**Total proteome of mouse primary cortical neurons expressing the β23-mCherry amyloid-like protein compared with mCherry**

Mouse embryonic cortical neurons in culture were transduced by lentivirus with β23-mCherry, a designed β-sheet protein that forms amyloid-like fibrils and is toxic to neurons, or with mCherry alone. Whole-cell lysates were taken four days later, when the β protein was still largely soluble, to see whether its expression alters overall protein levels.

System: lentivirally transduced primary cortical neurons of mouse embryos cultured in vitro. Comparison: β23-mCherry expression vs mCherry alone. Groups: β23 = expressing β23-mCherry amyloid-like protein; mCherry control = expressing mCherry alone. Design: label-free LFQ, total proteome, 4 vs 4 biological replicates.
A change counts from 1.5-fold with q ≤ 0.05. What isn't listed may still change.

Of 4485 proteins tested, none was higher and 1 lower in “β23” than in “mCherry control”.

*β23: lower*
* Hist1h2af/H2ac25/H2ac12/… [4x, 4/4 agree]

One H2A group is lower, while the median changes of the histones and the other cellular compartments are near zero. Many H2A genes share nearly identical peptides, so the change may reflect a shift among closely related variants rather than loss of H2A as a whole.